Uncharacterized protein YGR237C (YGR237C), Saccharomyces cerevisiae

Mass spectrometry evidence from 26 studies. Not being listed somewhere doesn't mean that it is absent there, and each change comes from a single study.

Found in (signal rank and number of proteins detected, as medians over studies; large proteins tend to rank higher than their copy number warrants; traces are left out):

cultured cells | #2000 of 3800 (16 studies, middle half 1800 to 2200)

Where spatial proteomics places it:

cytosol | yeast cells

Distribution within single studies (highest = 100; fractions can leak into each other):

fractions of cultured cells: ER membranes, Rtn1 immunoisolation 100, crude membranes 79, carbonate-washed membranes 64, whole 48

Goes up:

tunicamycin (4 h) vs untreated, in rpn4 deletion cells [wild-type Saccharomyces cerevisiae cells grown in SCD medium]: 3x (n=4)
42 °C for 60 min vs 25 °C, wild type [Saccharomyces cerevisiae cells]: 1.9x (n=3)
37 °C for 60 min vs 25 °C, wild type [Saccharomyces cerevisiae cells]: 1.9x (n=3)
8 mM DTT (2 h) vs untreated [whole-cell homogenate of Saccharomyces cerevisiae (strain SSY122) cells grown in SCD medium]: 12x (n=3)
2 ug/ml tunicamycin (3 h) vs untreated [whole-cell homogenate of Saccharomyces cerevisiae (strain SSY122) cells grown in SCD medium]: 5.7x (n=3)
37 °C vs 23 °C in wild type [mitochondria isolated from Saccharomyces cerevisiae YPH499 cells]: 2x (n=4)

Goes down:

Hsf1 depletion with Msn2/Msn4 deletion vs wild type, at 42 °C for 60 min [Saccharomyces cerevisiae cells]: 1.9x (n=3)
2 h recovery vs YPE growth, wild type [Saccharomyces cerevisiae cells]: 1.5x (n=3)
spe1 deletion vs wild type, both under 6 h nitrogen starvation [Saccharomyces cerevisiae BY4741 yeast cells]: 3x (n=4)

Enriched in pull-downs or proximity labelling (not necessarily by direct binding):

HA-PUB1 WT pull-down vs background control pull-down [anti-HA pull-downs from Saccharomyces cerevisiae cell lysates]: 5.3x (n=5)

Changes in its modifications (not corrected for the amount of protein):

S113 phosphorylation (P50089): nitrogen starvation vs exponential growth, wild type [Saccharomyces cerevisiae wild-type cells grown in synthetic dextrose complete medium]: 2.4x higher (n=6)
S119 phosphorylation (P50089): nitrogen starvation vs exponential growth, wild type [Saccharomyces cerevisiae wild-type cells grown in synthetic dextrose complete medium]: 2.4x higher (n=6)
S127 phosphorylation (P50089): 8 days of starvation vs exponential growth, both untreated [Saccharomyces cerevisiae cells grown in SD medium]: 2.3x higher (n=3)
S127 phosphorylation (P50089): heat shock vs exponential growth, both untreated [Saccharomyces cerevisiae cells grown in SD medium]: 2.3x higher (n=3)
S127 phosphorylation (P50089): starvation vs exponential growth [Saccharomyces cerevisiae BY4741 cells]: 1.9x higher (n=2)
S234 phosphorylation (P50089): 8 days of starvation vs exponential growth, both untreated [Saccharomyces cerevisiae cells grown in SD medium]: quantified only in day 8 untreated (n=3)
S234 phosphorylation (P50089): heat shock vs exponential growth, both untreated [Saccharomyces cerevisiae cells grown in SD medium]: quantified only in heat shock untreated (n=3)
S234 phosphorylation (P50089): nitrogen starvation vs exponential growth, wild type [Saccharomyces cerevisiae wild-type cells grown in synthetic dextrose complete medium]: 1.7x higher (n=6)
S398 phosphorylation (P50089): starvation vs exponential growth [Saccharomyces cerevisiae BY4741 cells]: 1.5x lower (n=2)
S401 phosphorylation (P50089): starvation vs exponential growth [Saccharomyces cerevisiae BY4741 cells]: 2.2x lower (n=2)
S539 phosphorylation (P50089): 8 days of starvation vs exponential growth, both untreated [Saccharomyces cerevisiae cells grown in SD medium]: quantified only in day 8 untreated (n=3)
S642 phosphorylation (P50089): nitrogen starvation vs exponential growth, wild type [Saccharomyces cerevisiae wild-type cells grown in synthetic dextrose complete medium]: 1.7x higher (n=6)
S642 phosphorylation (P50089): starvation vs exponential growth [Saccharomyces cerevisiae BY4741 cells]: 2.6x lower (n=2)
S645 phosphorylation (P50089): nitrogen starvation vs exponential growth, wild type [Saccharomyces cerevisiae wild-type cells grown in synthetic dextrose complete medium]: 1.6x higher (n=6)
S667 phosphorylation (P50089): 8 days of starvation vs exponential growth, both untreated [Saccharomyces cerevisiae cells grown in SD medium]: 9x higher (n=3)
S667 phosphorylation (P50089): heat shock vs exponential growth, both untreated [Saccharomyces cerevisiae cells grown in SD medium]: 6.5x higher (n=3)
S679 phosphorylation (P50089): nitrogen starvation vs exponential growth, wild type [Saccharomyces cerevisiae wild-type cells grown in synthetic dextrose complete medium]: 1.6x higher (n=6)
S679 phosphorylation (P50089): starvation vs exponential growth [Saccharomyces cerevisiae BY4741 cells]: 1.8x higher (n=2)
S708 phosphorylation (P50089): nitrogen starvation vs exponential growth, wild type [Saccharomyces cerevisiae wild-type cells grown in synthetic dextrose complete medium]: 5.1x lower (n=6)
S708 phosphorylation (P50089): starvation vs exponential growth [Saccharomyces cerevisiae BY4741 cells]: 12x lower (n=2)
S708 and/or S712 phosphorylation (P50089): Ppz1 overexpression vs wild type, 240 min in galactose [Saccharomyces cerevisiae BY4741 and GAL1-PPZ1 strain cells grown on raffinose and shifted to galactose]: 9.5x lower (n=4)
S712 phosphorylation (P50089): nitrogen starvation vs exponential growth, wild type [Saccharomyces cerevisiae wild-type cells grown in synthetic dextrose complete medium]: 4.6x higher (n=6)
S778 phosphorylation (P50089): nitrogen starvation vs exponential growth, wild type [Saccharomyces cerevisiae wild-type cells grown in synthetic dextrose complete medium]: 6.1x higher (n=6)
T638 phosphorylation (P50089): rapamycin for 1 h vs untreated, in npr1 deletion cells [Saccharomyces cerevisiae cells grown in synthetic dextrose complete medium]: 1.7x higher (n=3)
T638 phosphorylation (P50089): 8 days of starvation vs exponential growth, both untreated [Saccharomyces cerevisiae cells grown in SD medium]: quantified only in day 8 untreated (n=3)
T677 phosphorylation (P50089): nitrogen starvation vs exponential growth, wild type [Saccharomyces cerevisiae wild-type cells grown in synthetic dextrose complete medium]: 1.8x higher (n=6)